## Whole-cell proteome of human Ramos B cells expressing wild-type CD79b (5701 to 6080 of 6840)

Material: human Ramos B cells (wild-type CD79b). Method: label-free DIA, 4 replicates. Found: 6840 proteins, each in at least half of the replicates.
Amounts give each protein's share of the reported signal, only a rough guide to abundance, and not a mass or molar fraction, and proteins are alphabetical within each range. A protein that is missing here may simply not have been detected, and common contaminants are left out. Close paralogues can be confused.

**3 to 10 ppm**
  ABHD13 (Protein ABHD13) [Q7L211]
  ACOT2 (Acyl-coenzyme A thioesterase 2, mitochondrial) [P49753]
  AFMID (Kynurenine formamidase) [Q63HM1]
  ALMS1 (Centrosome-associated protein ALMS1) [Q8TCU4]
  ANAPC4 (Anaphase-promoting complex subunit 4) [Q9UJX5]
  ANKLE1 (Ankyrin repeat and LEM domain containing 1) [A0A499FJM0]
  ANKRD49 (Ankyrin repeat domain-containing protein 49) [Q8WVL7]
  APC (Adenomatous polyposis coli protein) [P25054]
  ARHGAP19 (Rho GTPase-activating protein 19) [Q14CB8]
  ARHGAP24 (Rho GTPase-activating protein 24) [Q8N264]
  ARHGEF12 (Rho guanine nucleotide exchange factor 12) [Q9NZN5]
  ASAP1 (Arf-GAP with SH3 domain, ANK repeat and PH domain-containing protein 1) [Q9ULH1]
  ASPHD2 (Aspartate beta-hydroxylase domain-containing protein 2) [Q6ICH7]
  ASXL1 (ASXL transcriptional regulator 1) [A0A2R8Y5U1]
  ATF7 (Cyclic AMP-dependent transcription factor ATF-7) [P17544]
  ATG9A (Autophagy-related protein 9A) [Q7Z3C6]
  ATRN (Attractin) [O75882]
  AVEN (Cell death regulator Aven) [Q9NQS1]
  B3GALT6 (Beta-1,3-galactosyltransferase 6) [Q96L58]
  BAK1 (Bcl-2 homologous antagonist/killer) [Q16611]
  BLTP3B (Bridge-like lipid transfer protein family member 3B) [A0JNW5]
  BTN3A2 (Butyrophilin subfamily 3 member A2) [P78410]
  C19orf47 (Uncharacterized protein C19orf47) [Q8N9M1]
  C2orf76 (UPF0538 protein C2orf76) [Q3KRA6]
  CAAP1 (Caspase activity and apoptosis inhibitor 1) [Q9H8G2]
  CAND2 (Cullin-associated NEDD8-dissociated protein 2) [O75155]
  CD48 (CD48 antigen) [P09326]
  CDIN1 (CDAN1-interacting nuclease 1) [Q9Y2V0]
  CDS2 (Phosphatidate cytidylyltransferase 2) [O95674]
  CELF2 (CUGBP Elav-like family member 2) [O95319]
  CENPQ (Centromere protein Q) [Q7L2Z9]
  CENPU (Centromere protein U) [Q71F23]
  CEP350 (Centrosome-associated protein 350) [Q5VT06]
  CEP72 (Centrosomal protein of 72 kDa) [Q9P209]
  CEP76 (Centrosomal protein of 76 kDa) [Q8TAP6]
  CEP83 (Centrosomal protein of 83 kDa) [Q9Y592]
  CES3 (Carboxylesterase 3) [Q6UWW8]
  CHIC2 (Cysteine-rich hydrophobic domain-containing protein 2) [Q9UKJ5]
  CHKB (Choline/ethanolamine kinase) [Q9Y259]
  CIZ1 (Cip1-interacting zinc finger protein) [Q9ULV3]
  CLCN6 (H(+)/Cl(-) exchange transporter 6) [P51797]
  CLEC16A (C-type lectin domain containing 16A) [A0A8V8TR67]
  CSPP1 (Centrosome and spindle pole-associated protein 1) [Q1MSJ5]
  CTTNBP2NL (CTTNBP2 N-terminal-like protein) [Q9P2B4]
  CUL9 (Cullin-9) [Q8IWT3]
  CUX2 (Homeobox protein cut-like 2) [O14529]
  CYFIP1 (Cytoplasmic FMR1-interacting protein 1) [Q7L576]
  CYLD (Ubiquitin carboxyl-terminal hydrolase CYLD) [Q9NQC7]
  DCAF4 (DDB1- and CUL4-associated factor 4) [Q8WV16]
  DCLRE1C (Protein artemis) [Q96SD1]
  DDX11 (ATP-dependent DNA helicase DDX11) [Q96FC9]
  DENND10 (DENN domain-containing protein 10) [Q8TCE6]
  DENND5B (DENN domain-containing protein 5B) [Q6ZUT9]
  DMAP1 (DNA methyltransferase 1-associated protein 1) [Q9NPF5]
  DNAJC16 (DnaJ homolog subfamily C member 16) [Q9Y2G8]
  DTX2 (Probable E3 ubiquitin-protein ligase DTX2) [Q86UW9]
  DVL3 (Segment polarity protein dishevelled homolog DVL-3) [Q92997]
  EEF2KMT (Protein-lysine N-methyltransferase EEF2KMT) [Q96G04]
  EIF2AK4 (eIF-2-alpha kinase GCN2) [Q9P2K8]
  ELP5 (Elongator complex protein 5) [I3L437]
  ENDOD1 (Endonuclease domain-containing 1 protein) [O94919]
  ENO2 (Gamma-enolase) [P09104]
  ENTPD4 (Ectonucleoside triphosphate diphosphohydrolase 4) [Q9Y227]
  EVI2A (Protein EVI2A) [P22794]
  EZH2 (Histone-lysine N-methyltransferase EZH2) [Q15910]
  FAM118A (Protein FAM118A) [Q9NWS6]
  FAM83G (Protein FAM83G) [A6ND36]
  FAM98C (Protein FAM98C) [Q17RN3]
  FASTKD3 (FAST kinase domain-containing protein 3, mitochondrial) [Q14CZ7]
  FBLN1 (Fibulin-1) [P23142]
  FBXL8 (F-box/LRR-repeat protein 8) [Q96CD0]
  FBXO45 (F-box/SPRY domain-containing protein 1) [P0C2W1]
  FCHSD1 (F-BAR and double SH3 domains protein 1) [Q86WN1]
  FECH (Ferrochelatase, mitochondrial) [P22830]
  FGD6 (FYVE, RhoGEF and PH domain-containing protein 6) [Q6ZV73]
  FMC1 (Protein FMC1 homolog) [Q96HJ9]
  FOXRED2 (FAD-dependent oxidoreductase domain-containing protein 2) [Q8IWF2]
  FSD1 (Fibronectin type III and SPRY domain-containing protein 1) [Q9BTV5]
  GATD1 (Glutamine amidotransferase-like class 1 domain-containing protein 1) [Q8NB37]
  GDPGP1 (GDP-D-glucose phosphorylase 1) [Q6ZNW5]
  GID8 (Glucose-induced degradation protein 8 homolog) [Q9NWU2]
  GLCE (D-glucuronyl C5-epimerase) [O94923]
  GLE1 (mRNA export factor GLE1) [Q53GS7]
  GLI3 (Transcriptional activator GLI3) [P10071]
  GPN2 (GPN-loop GTPase 2) [Q9H9Y4]
  GPR107 (Protein GPR107) [Q5VW38]
  GRAMD1A (Protein Aster-A) [Q96CP6]
  GSK3A (Glycogen synthase kinase-3 alpha) [P49840]
  GSTCD (Glutathione S-transferase C-terminal domain-containing protein) [Q8NEC7]
  GTF2H4 (General transcription factor IIH subunit 4) [Q92759]
  GTPBP8 (GTP-binding protein 8) [Q8N3Z3]
  HECTD4 (HECT domain E3 ubiquitin protein ligase 4) [A0A804HJX8]
  HLA-F (HLA class I histocompatibility antigen, alpha chain F) [P30511]
  HPS3 (BLOC-2 complex member HPS3) [Q969F9]
  HPS5 (BLOC-2 complex member HPS5) [Q9UPZ3]
  HSD17B11 (Estradiol 17-beta-dehydrogenase 11) [Q8NBQ5]
  ICE2 (Little elongation complex subunit 2) [Q659A1]
  ICMT (Protein-S-isoprenylcysteine O-methyltransferase) [O60725]
  IFIT5 (Interferon-induced protein with tetratricopeptide repeats 5) [Q13325]
  IFNAR2-IL10RB (Fibronectin type-III domain-containing protein) [H0Y3Z8]
  IFNGR1 (Interferon gamma receptor 1) [P15260]
  INO80 (Chromatin-remodeling ATPase INO80) [Q9ULG1]
  JMJD4 (2-oxoglutarate and iron-dependent oxygenase JMJD4) [Q9H9V9]
  JMJD7 (Bifunctional peptidase and (3S)-lysyl hydroxylase JMJD7) [P0C870]
  KAT14 (Cysteine-rich protein 2-binding protein) [Q9H8E8]
  KAT7 (Histone acetyltransferase KAT7) [O95251]
  KDM6A ([histone H3]-trimethyl-L-lysine(27) demethylase) [A0A6Q8PFK0]
  KHNYN (Protein KHNYN) [O15037]
  KLC1 (Kinesin light chain) [G3V5R9]
  KLHDC10 (Kelch domain-containing protein 10) [Q6PID8]
  LGALS3BP (Galectin-3-binding protein) [Q08380]
  LMBR1 (Limb region 1 protein homolog) [Q8WVP7]
  LMBRD1 (LMBR1 domain containing 1) [A0A3B3IU68]
  LMNA (Lamin A/C) [Q5TCI8]
  LRR1 (Leucine-rich repeat protein 1) [Q96L50]
  LRRC25 (Leucine-rich repeat-containing protein 25) [Q8N386]
  LRRC42 (Leucine-rich repeat-containing protein 42) [Q9Y546]
  LRRC8D (Volume-regulated anion channel subunit LRRC8D) [Q7L1W4]
  MAPDA (N6-Methyl-AMP deaminase) [Q6DHV7]
  MBIP (MAP3K12-binding inhibitory protein 1) [Q9NS73]
  MBTPS1 (Membrane-bound transcription factor site-1 protease) [Q14703]
  MED10 (Mediator of RNA polymerase II transcription subunit 10) [Q9BTT4]
  MED11 (Mediator of RNA polymerase II transcription subunit 11) [Q9P086]
  MED19 (Mediator of RNA polymerase II transcription subunit 19) [A0JLT2]
  MED26 (Mediator of RNA polymerase II transcription subunit 26) [O95402]
  MELK (Maternal embryonic leucine zipper kinase) [Q14680]
  METTL6 (tRNA N(3)-cytidine methyltransferase METTL6) [Q8TCB7]
  Mgu (Uroporphyrinogen-III synthase) [P10746]
  MINDY3 (Ubiquitin carboxyl-terminal hydrolase MINDY-3) [Q9H8M7]
  MIS12 (Protein MIS12 homolog) [Q9H081]
  MKNK1 (MAP kinase-interacting serine/threonine-protein kinase 1) [Q9BUB5]
  MLX (Max-like protein X) [Q9UH92]
  MMACHC (Cyanocobalamin reductase / alkylcobalamin dealkylase) [Q9Y4U1]
  MPG (DNA-3-methyladenine glycosylase) [P29372]
  MROH1 (Maestro heat-like repeat-containing protein family member 1) [Q8NDA8]
  MRPS18C (Small ribosomal subunit protein bS18m) [Q9Y3D5]
  MSMO1 (Methylsterol monooxygenase 1) [Q15800]
  MTG2 (Mitochondrial ribosome-associated GTPase 2) [Q9H4K7]
  MTRF1L (Peptide chain release factor 1-like, mitochondrial) [Q9UGC7]
  MTX3 (Metaxin-3) [Q5HYI7]
  MX2 (Interferon-induced GTP-binding protein Mx2) [P20592]
  MYH11 (Myosin-11) [P35749]
  NAA11 (N-alpha-acetyltransferase 11) [Q9BSU3]
  NAT9 (N-acetyltransferase 9 (putative)) [J3QRL7]
  NDFIP2 (NEDD4 family-interacting protein 2) [Q9NV92]
  NEDD9 (Enhancer of filamentation 1) [Q14511]
  NEK1 (Serine/threonine-protein kinase Nek1) [Q96PY6]
  NEU1 (Sialidase-1) [Q99519]
  NHEJ1 (Non-homologous end-joining factor 1) [Q9H9Q4]
  NLRC5 (Protein NLRC5) [Q86WI3]
  NOCT (Nocturnin) [Q9UK39]
  NQO2 (Ribosyldihydronicotinamide dehydrogenase [quinone]) [P16083]
  NSD2 (Histone-lysine N-methyltransferase NSD2) [O96028]
  NUBP1 (Cytosolic Fe-S cluster assembly factor NUBP1) [P53384]
  OGFRL1 (Opioid growth factor receptor-like protein 1) [Q5TC84]
  OSGEPL1 (tRNA N6-adenosine threonylcarbamoyltransferase, mitochondrial) [Q9H4B0]
  PAAT (ATPase PAAT) [Q9H8K7]
  PABIR2 (PABIR family member 2) [Q7Z309]
  PAGR1 (PAXIP1-associated glutamate-rich protein 1) [Q9BTK6]
  PARD6B (Partitioning defective 6 homolog beta) [Q9BYG5]
  PCGF3 (Polycomb group RING finger protein 3) [Q3KNV8]
  PDZRN3 (E3 ubiquitin-protein ligase PDZRN3) [Q9UPQ7]
  PEX6 (Peroxisomal ATPase PEX6) [Q13608]
  PGAM4 (Probable phosphoglycerate mutase 4) [Q8N0Y7]
  PHF21A (PHD finger protein 21A) [Q96BD5]
  PHYKPL (5-phosphohydroxy-L-lysine phospho-lyase) [Q8IUZ5]
  PIAS4 (E3 SUMO-protein ligase PIAS4) [Q8N2W9]
  PIGG (GPI ethanolamine phosphate transferase 2, catalytic subunit) [Q5H8A4]
  PIGU (GPI-anchor transamidase component PIGU) [Q9H490]
  PIP4P1 (Type 1 phosphatidylinositol 4,5-bisphosphate 4-phosphatase) [Q86T03]
  PKN2 (Serine/threonine-protein kinase N2) [Q16513]
  PLEKHO2 (Pleckstrin homology domain-containing family O member 2) [Q8TD55]
  PNKD (Probable thioesterase PNKD) [Q8N490]
  POFUT2 (GDP-fucose protein O-fucosyltransferase 2) [Q9Y2G5]
  PPM1L (Protein phosphatase 1L) [Q5SGD2]
  PPTC7 (Protein phosphatase PTC7 homolog) [Q8NI37]
  PROSER1 (Proline and serine-rich protein 1) [Q86XN7]
  PSEN1 (Presenilin-1) [P49768]
  PTPMT1 (Phosphatidylglycerophosphatase and protein-tyrosine phosphatase 1) [Q8WUK0]
  PTPN18 (Tyrosine-protein phosphatase non-receptor type 18) [Q99952]
  RAB29 (Ras-related protein Rab-7L1) [O14966]
  RABL2A/RABL2B (Rab-like protein 2A) [Q9UBK7]
  RAD51B (DNA repair protein RAD51 homolog 2) [O15315]
  RAPGEF4 (Rap guanine nucleotide exchange factor 4) [Q8WZA2]
  RBL1 (Retinoblastoma-like protein 1) [P28749]
  RBM5 (RNA-binding protein 5) [P52756]
  REXO4 (RNA exonuclease 4) [Q9GZR2]
  RGS18 (Regulator of G-protein signaling 18) [Q9NS28]
  RGS19 (Regulator of G-protein signaling 19) [P49795]
  RIOK3 (Serine/threonine-protein kinase RIO3) [O14730]
  RMDN3 (Regulator of microtubule dynamics protein 3) [Q96TC7]
  RNF115 (E3 ubiquitin-protein ligase RNF115) [Q9Y4L5]
  RPUSD4 (Pseudouridylate synthase RPUSD4, mitochondrial) [Q96CM3]
  RUFY3 (Protein RUFY3) [Q7L099]
  S100A10 (Protein S100-A10) [P60903]
  SAPCD2 (Suppressor APC domain-containing protein 2) [Q86UD0]
  SELENOK (Selenoprotein K) [Q9Y6D0]
  SELENOS (Selenoprotein S) [Q9BQE4]
  SESN2 (Sestrin-2) [P58004]
  SFT2D2 (Vesicle transport protein SFT2B) [O95562]
  SLC30A6 (Zinc transporter 6) [Q6NXT4]
  SLC37A4 (Glucose-6-phosphate exchanger SLC37A4) [O43826]
  SMDT1 (Essential MCU regulator, mitochondrial) [Q9H4I9]
  SMG5 (Nonsense-mediated mRNA decay factor SMG5) [Q9UPR3]
  SOBP (Sine oculis-binding protein homolog) [A7XYQ1]
  SPG11 (Spatacsin) [Q96JI7]
  SPINT2 (Kunitz-type protease inhibitor 2) [O43291]
  SREK1IP1 (Protein SREK1IP1) [Q8N9Q2]
  SRFBP1 (Serum response factor-binding protein 1) [Q8NEF9]
  SSBP4 (Single-stranded DNA-binding protein 4) [Q9BWG4]
  STAG1 (Cohesin subunit SA-1) [Q8WVM7]
  STXBP4 (Syntaxin-binding protein 4) [Q6ZWJ1]
  SURF1 (Surfeit locus protein 1) [Q15526]
  SV2A (Synaptic vesicle glycoprotein 2A) [Q7L0J3]
  SYNE1 (Nesprin-1) [Q8NF91]
  TAB2 (TGF-beta-activated kinase 1 and MAP3K7-binding protein 2) [Q9NYJ8]
  TBC1D25 (TBC1 domain family member 25) [Q3MII6]
  TEDC1 (Tubulin epsilon and delta complex protein 1) [Q86SX3]
  TLE4 (Transducin-like enhancer protein 4) [Q04727]
  TMEM209 (Transmembrane protein 209) [Q96SK2]
  TNKS (Poly [ADP-ribose] polymerase tankyrase-1) [O95271]
  TOMM7 (Mitochondrial import receptor subunit TOM7 homolog) [Q9P0U1]
  TPK1 (Thiamine pyrophosphokinase 1) [Q9H3S4]
  TPRG1L (Tumor protein p63-regulated gene 1-like protein) [Q5T0D9]
  TRAPPC10 (Trafficking protein particle complex subunit 10) [P48553]
  TRIM11 (E3 ubiquitin-protein ligase TRIM11) [Q96F44]
  TTC17 (Tetratricopeptide repeat protein 17) [Q96AE7]
  TUBB2A (Tubulin beta-2A chain) [Q13885]
  TUBB6 (Tubulin beta-6 chain) [Q9BUF5]
  TXNIP (Thioredoxin-interacting protein) [Q9H3M7]
  UBAP1 (Ubiquitin-associated protein 1) [Q9NZ09]
  UBL3 (Ubiquitin-like protein 3) [O95164]
  USP1 (Ubiquitin carboxyl-terminal hydrolase 1) [O94782]
  USP37 (Ubiquitin carboxyl-terminal hydrolase 37) [Q86T82]
  VCPKMT (Protein N-lysine methyltransferase METTL21D) [Q9H867]
  VRK2 (Serine/threonine-protein kinase VRK2) [Q86Y07]
  WDFY1 (WD repeat and FYVE domain-containing protein 1) [Q8IWB7]
  WDR53 (WD repeat-containing protein 53) [Q7Z5U6]
  WDR54 (WD repeat-containing protein 54) [Q9H977]
  WDR5B (WD repeat-containing protein 5B) [Q86VZ2]
  YDJC (Carbohydrate deacetylase) [A8MPS7]
  YIF1A (Protein YIF1A) [O95070]
  ZBTB40 (Zinc finger and BTB domain-containing protein 40) [Q9NUA8]
  ZC2HC1A (Zinc finger C2HC domain-containing protein 1A) [Q96GY0]
  ZC4H2 (Zinc finger C4H2 domain-containing protein) [Q9NQZ6]
  ZDHHC3 (Palmitoyltransferase ZDHHC3) [Q9NYG2]
  ZHX1 (Zinc fingers and homeoboxes protein 1) [Q9UKY1]
  ZNF195 (Zinc finger protein 195) [O14628]
  ZNF507 (Zinc finger protein 507) [Q8TCN5]
  ZNF587 (Zinc finger protein 587) [Q96SQ5]
  ZNF644 (Zinc finger protein 644) [Q9H582]
  ZNF688 (Zinc finger protein 688) [P0C7X2]
  ZUP1 (Zinc finger-containing ubiquitin peptidase 1) [Q96AP4]

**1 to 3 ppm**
  ABCB6 (ATP-binding cassette sub-family B member 6) [Q9NP58]
  ACACB (Acetyl-CoA carboxylase 2) [O00763]
  ACTR3B (Actin-related protein 3B) [Q9P1U1]
  ALG3 (Dol-P-Man:Man(5)GlcNAc(2)-PP-Dol alpha-1,3-mannosyltransferase) [Q92685]
  AMBRA1 (Activating molecule in BECN1-regulated autophagy protein 1) [Q9C0C7]
  ANK3 (Ankyrin-3) [Q12955]
  ANKRD16 (Ankyrin repeat domain-containing protein 16) [Q6P6B7]
  ARL13B (ADP-ribosylation factor-like protein 13B) [Q3SXY8]
  ASB1 (Ankyrin repeat and SOCS box protein 1) [Q9Y576]
  BAG4 (BAG family molecular chaperone regulator 4) [O95429]
  BMP3 (Bone morphogenetic protein 3) [P12645]
  C1GALT1C1 (C1GALT1-specific chaperone 1) [Q96EU7]
  CDC26 (Anaphase-promoting complex subunit CDC26) [Q8NHZ8]
  CDIPT (CDP-diacylglycerol--inositol 3-phosphatidyltransferase) [O14735]
  CDK16 (Cyclin-dependent kinase 16) [Q00536]
  CEP78 (Centrosomal protein of 78 kDa) [Q5JTW2]
  CHRAC1 (Chromatin accessibility complex protein 1) [Q9NRG0]
  CLK2 (Dual specificity protein kinase CLK2) [P49760]
  CLN3 (Battenin) [Q13286]
  COMMD1 (COMM domain-containing protein 1) [Q8N668]
  COMMD5 (COMM domain-containing protein 5) [Q9GZQ3]
  COTL1 (Coactosin-like protein) [Q14019]
  CSGALNACT2 (Chondroitin sulfate N-acetylgalactosaminyltransferase 2) [Q8N6G5]
  DAG1 (Dystroglycan 1) [Q14118]
  DBF4 (Protein DBF4 homolog A) [Q9UBU7]
  DDX59 (Probable ATP-dependent RNA helicase DDX59) [Q5T1V6]
  DHRS13 (Dehydrogenase/reductase SDR family member 13) [Q6UX07]
  DHRSX (Polyprenol dehydrogenase) [Q8N5I4]
  DNAJC1 (DnaJ homolog subfamily C member 1) [Q96KC8]
  EDEM1 (ER degradation-enhancing alpha-mannosidase-like protein 1) [Q92611]
  EDEM2 (ER degradation-enhancing alpha-mannosidase-like protein 2) [Q9BV94]
  EFR3A (Protein EFR3 homolog A) [Q14156]
  ETHE1 (Persulfide dioxygenase ETHE1, mitochondrial) [O95571]
  EXO1 (Exonuclease 1) [Q9UQ84]
  EXOG (Nuclease EXOG, mitochondrial) [Q9Y2C4]
  FAM83D (Protein FAM83D) [Q9H4H8]
  FANCF (Fanconi anemia group F protein) [Q9NPI8]
  FBXO4 (F-box only protein 4) [Q9UKT5]
  FNIP1 (Folliculin-interacting protein 1) [Q8TF40]
  GLT8D1 (Glycosyltransferase 8 domain-containing protein 1) [Q68CQ7]
  HIRA (Protein HIRA) [P54198]
  HLA-DOA (HLA class II histocompatibility antigen, DO alpha chain) [P06340]
  HMBOX1 (Homeobox-containing protein 1) [Q6NT76]
  HOMEZ (Homeobox and leucine zipper protein Homez) [Q8IX15]
  HSP90AA2P (Heat shock protein HSP 90-alpha A2) [Q14568]
  HSP90AA4P (Putative heat shock protein HSP 90-alpha A4) [Q58FG1]
  ING1 (Inhibitor of growth protein 1) [Q9UK53]
  IQGAP3 (Ras GTPase-activating-like protein IQGAP3) [Q86VI3]
  ITPKB (Inositol-trisphosphate 3-kinase B) [P27987]
  KDM4C (Lysine-specific demethylase 4C) [Q9H3R0]
  KDM8 (Bifunctional peptidase and arginyl-hydroxylase JMJD5) [Q8N371]
  KIAA1191 (Putative monooxygenase p33MONOX) [Q96A73]
  KIF18B (Kinesin-like protein) [A0A494BYR6]
  LAMP2 (Lysosome-associated membrane glycoprotein 2) [P13473]
  LIPT2 (Octanoyl-[acyl-carrier-protein]:protein N-octanoyltransferase LIPT2, mitochondrial) [A6NK58]
  LPCAT3 (Lysophospholipid acyltransferase 5) [Q6P1A2]
  LRCH3 (DISP complex protein LRCH3) [Q96II8]
  LRP8 (Low-density lipoprotein receptor-related protein 8) [Q14114]
  MAK16 (Protein MAK16 homolog) [Q9BXY0]
  MAN2C1 (Alpha-mannosidase 2C1) [Q9NTJ4]
  MAPKAPK5 (MAP kinase-activated protein kinase 5) [Q8IW41]
  MECP2 (Methyl-CpG-binding protein 2) [P51608]
  METAP1D (Methionine aminopeptidase 1D, mitochondrial) [Q6UB28]
  METTL21A (Protein N-lysine methyltransferase METTL21A) [Q8WXB1]
  MEX3D (RNA-binding protein MEX3D) [Q86XN8]
  MGRN1 (E3 ubiquitin-protein ligase MGRN1) [O60291]
  MIF4GD (MIF4G domain-containing protein) [A9UHW6]
  MMADHC (Cobalamin trafficking protein CblD) [Q9H3L0]
  MTCL1 (Microtubule cross-linking factor 1) [Q9Y4B5]
  MTMR10 (Myotubularin-related protein 10) [Q9NXD2]
  MTMR4 (Phosphatidylinositol-3,5-bisphosphate 3-phosphatase MTMR4) [Q9NYA4]
  MYB (MYB proto-oncogene, transcription factor) [F8W8G5]
  MYO6 (Unconventional myosin-VI) [A0A0A0MRM8]
  MYO9A (Unconventional myosin-IXa) [B2RTY4]
  NSMAF (Protein FAN) [Q92636]
  NTAQ1 (Protein N-terminal glutamine amidohydrolase) [Q96HA8]
  NUDT7 (Peroxisomal coenzyme A diphosphatase NUDT7) [P0C024]
  OGFOD2 (2-oxoglutarate and iron-dependent oxygenase domain-containing protein 2) [Q6N063]
  ORMDL2 (ORM1-like protein 2) [Q53FV1]
  OSBPL2 (Oxysterol-binding protein-related protein 2) [Q9H1P3]
  PALS1 (Protein PALS1) [Q8N3R9]
  PASK (PAS domain-containing serine/threonine-protein kinase) [Q96RG2]
  PCGF2 (Polycomb group RING finger protein 2) [P35227]
  PLBD2 (Putative phospholipase B-like 2) [Q8NHP8]
  POLR3F (DNA-directed RNA polymerase III subunit RPC6) [Q9H1D9]
  POM121C (Nuclear envelope pore membrane protein POM 121C) [A8CG34]
  POMGNT1 (Protein O-linked-mannose beta-1,2-N-acetylglucosaminyltransferase 1) [Q8WZA1]
  PPP1R13L (RelA-associated inhibitor) [Q8WUF5]
  PPP1R35 (Protein phosphatase 1 regulatory subunit 35) [Q8TAP8]
  PTRH1 (Peptidyl-tRNA hydrolase) [Q86Y79]
  RAI1 (Retinoic acid-induced protein 1) [Q7Z5J4]
  RRP36 (Ribosomal RNA processing protein 36 homolog) [Q96EU6]
  RRP9 (U3 small nucleolar RNA-interacting protein 2) [O43818]
  RUBCN (Run domain Beclin-1-interacting and cysteine-rich domain-containing protein) [Q92622]
  S100PBP (S100P-binding protein) [Q96BU1]
  SENP6 (Sentrin-specific protease 6) [Q9GZR1]
  SFXN2 (Sideroflexin-2) [Q96NB2]
  SLC20A2 (Sodium-dependent phosphate transporter 2) [Q08357]
  SLC25A15 (Mitochondrial ornithine transporter 1) [Q9Y619]
  SLC39A11 (Zinc transporter ZIP11) [Q8N1S5]
  SLC43A1 (Large neutral amino acids transporter small subunit 3) [O75387]
  SLC9A6 (Sodium/hydrogen exchanger 6) [Q92581]
  SLC9B2 (Sodium/hydrogen exchanger 9B2) [Q86UD5]
  SMTN (Smoothelin) [P53814]
  SMYD2 (N-lysine methyltransferase SMYD2) [Q9NRG4]
  SPICE1 (Spindle and centriole-associated protein 1) [Q8N0Z3]
  SPRTN (DNA-dependent metalloprotease SPRTN) [Q9H040]
  SYTL1 (Synaptotagmin-like protein 1) [Q8IYJ3]
  SZT2 (KICSTOR complex protein SZT2) [Q5T011]
  TAF9B (Transcription initiation factor TFIID subunit 9B) [Q9HBM6]
  TENT4B (Terminal nucleotidyltransferase 4B) [Q8NDF8]
  TLN2 (Talin-2) [Q9Y4G6]
  TMEM230 (Transmembrane protein 230) [Q96A57]
  TOR1B (Torsin-1B) [O14657]
  TRANK1 (TPR and ankyrin repeat-containing protein 1) [O15050]
  TSR2 (Pre-rRNA-processing protein TSR2 homolog) [Q969E8]
  UEVLD (Ubiquitin-conjugating enzyme E2 variant 3) [Q8IX04]
  UQCC3 (Ubiquinol-cytochrome-c reductase complex assembly factor 3) [Q6UW78]
  VPS26C (Vacuolar protein sorting-associated protein 26C) [O14972]
  WDSUB1 (WD repeat, SAM and U-box domain-containing protein 1) [Q8N9V3]
  WWOX (WW domain-containing oxidoreductase) [Q9NZC7]
  XRCC3 (DNA repair protein XRCC3) [O43542]
  YAF2 (YY1-associated factor 2) [Q8IY57]
  YPEL5 (Protein yippee-like 5) [P62699]
  ZDHHC21 (Palmitoyltransferase ZDHHC21) [Q8IVQ6]
  ZNF552 (Zinc finger protein 552) [Q9H707]
  ZNRF2 (E3 ubiquitin-protein ligase ZNRF2) [Q8NHG8]